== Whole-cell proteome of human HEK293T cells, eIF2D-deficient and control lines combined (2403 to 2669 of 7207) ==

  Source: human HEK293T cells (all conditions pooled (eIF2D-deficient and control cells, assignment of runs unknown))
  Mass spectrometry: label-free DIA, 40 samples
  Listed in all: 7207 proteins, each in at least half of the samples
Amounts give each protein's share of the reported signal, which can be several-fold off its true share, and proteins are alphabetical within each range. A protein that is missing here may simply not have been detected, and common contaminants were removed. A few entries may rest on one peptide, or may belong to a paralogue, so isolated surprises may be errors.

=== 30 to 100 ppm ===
  AAGAB
  AATF
  ACAA1
  ACAT2
  ACOT1
  ADD1
  ADI1
  AKAP17A
  ANAPC1
  ARFIP1
  ARID1A
  ARIH1
  ARL6IP4
  ARMC1
  ARPC1A
  ARPC1B
  ARRB2
  ASDURF
  ATAD2
  ATG7
  ATP5PF
  ATP6V1H
  AURKAIP1
  BAK1
  BCAT1
  BICD2
  BOD1L1
  BORCS5
  BPNT2
  BRI3BP
  C1orf52
  C2CD5
  CAPN1
  CAT
  CBX2
  CCZ1B/CCZ1
  CD81
  CELF2/CELF1
  CEPT1
  CLASP2
  CLSPN
  CMSS1
  CMTR1
  CNOT9
  COG2
  COX5A
  CPT2
  CPVL
  CSNK1E
  CSRP2
  CXADR
  DCAF1
  DDX31
  DHX8
  DNAJB12
  DNAJC19
  DNAJC3
  DNASE2
  DOCK6/DOCK7
  DOHH
  DPF2
  DPYSL2
  DYNC2H1
  ECE1
  EDC3
  EIF2B2
  EIF2B4
  EIF4A2
  ELP2
  EMC4
  EPB41
  EPC1
  EXD2
  EXOC7
  EXOSC8
  FADS1
  FBXO22
  FDXR
  FERMT2
  FKBP8
  FLAD1
  FOCAD
  FUCA2
  FXN
  GATAD2B
  GATC
  GFUS
  GLE1
  GLS
  GNE
  GOLGA3
  GOLPH3
  GOPC
  GPALPP1
  GPHN
  GPX8
  GRK2
  GTF2A1
  GTF3C2
  GTF3C4
  GUF1
  HIC2
  HINT2
  HIP1R
  HLA-E/HLA-G/HLA-A/…
  HOXA10
  HSDL1
  HTT
  HYPK
  IFT74
  IGF2R
  INCENP
  ISG20L2
  KCTD5
  KGD4
  KIF14
  KIF1A
  KNSTRN
  LEO1
  LLGL1
  LMAN2L
  LSM14B
  MAP2K1
  MAPK14
  MARK3/MARK2/MARK4/…
  MED4
  MEN1
  MESD
  METTL16
  MGST1
  MGST2
  MOCS3
  MRI1
  MRPL47
  MRPL9
  MTERF3
  MTIF2
  MTX1
  MVD
  NAA25
  NBN
  NCAPG2
  NECAP1
  NELFB
  NEPRO
  NIF3L1
  NME6
  NOM1
  NPTN
  NSUN4
  NT5DC1
  NUSAP1
  ORC2
  OSBPL11
  OTUD6B
  PAXBP1
  PC
  PCK2
  PCM1
  PDCD2
  PDHX
  PDK3
  PDXP
  PEA15
  PELO
  PHF6
  PHIP
  PI4KA
  PIGU
  PIK3C2A
  PIN4
  PLBD2
  PM20D2
  PML
  PMVK
  POLE
  POLR3A
  POMGNT2
  POP4
  PPP2R1B
  PPP2R5C
  PREP
  PRKAR1A
  PSME3IP1
  PTBP3
  PTK2
  RAB29/RAB32
  RAB3GAP2
  RAD1
  RALYL
  RBMS1
  REXO2
  RFT1
  RGPD5
  RMDN3
  RNF14
  RPL19
  RPP40
  RSF1
  RSL24D1
  RTF1
  SDF4
  SELENOF
  SEPTIN11
  SH3GLB1
  SLC16A1
  SLC29A1
  SLC33A1
  SLC4A2
  SMAP2
  SMARCAD1
  SMARCD1
  SNAP29
  SPTLC2
  SRA1
  STAG1
  STAM
  STAT3
  STK25/STK26/STK24
  STX4
  SYNJ2BP
  TAB1
  TADA3
  TAF7
  TAF9/TAF9B
  TBCE
  TBRG4
  TCAF1
  TEX264
  THEM6
  THOC5
  TIMM29
  TIPIN
  TJP1
  TLE3
  TMEM106B
  TMEM167A
  TMOD3
  TOE1
  TP53
  TRAPPC1
  TRAPPC2L
  TRIM27
  TRIR
  TRMT5
  TTC27
  TUBB3/TUBB6
  TWF1
  TWF2
  TXNL1
  UBE2O
  USP15
  UTRN
  VAV2
  WASHC4
  WDR48
  WDR5
  WIZ
  XPC
  YAP1
  YBX3
  YTHDF2
  ZC3H14
  ZMYM3/ZMYM4
  ZNF593
  ZRANB2
  ZW10